== ECHS1 – Enoyl-CoA hydratase, mitochondrial, Equus caballus [A0A9L0TSX4] ==

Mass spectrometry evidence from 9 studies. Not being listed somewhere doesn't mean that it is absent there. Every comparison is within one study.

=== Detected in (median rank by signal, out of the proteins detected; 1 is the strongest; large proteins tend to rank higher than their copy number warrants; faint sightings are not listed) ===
• left ventricle | rank 74 of 3600 (2 studies, 56 to 92)
• left atrium | rank 72 of 3100 (3 studies, 67 to 120)
• right ventricle | rank 91 of 4600 (1 study)
• right atrium | rank 86 of 3900 (2 studies, 58 to 120)
• endometrium | rank 290 of 2000 (1 study)
• superficial digital flexor tendon | rank 430 of 4600 (1 study)
• common digital extensor tendon | rank 510 of 3800 (1 study)
• deep digital flexor tendon | rank 590 of 3900 (1 study)
• yolk sac fluid | rank 310 of 660 (1 study)
• dental pulp | rank 360 of 880 (1 study)
• myofibroblasts | rank 850 of 3200 (1 study)
• articular cartilage | rank 1300 of 3000 (1 study)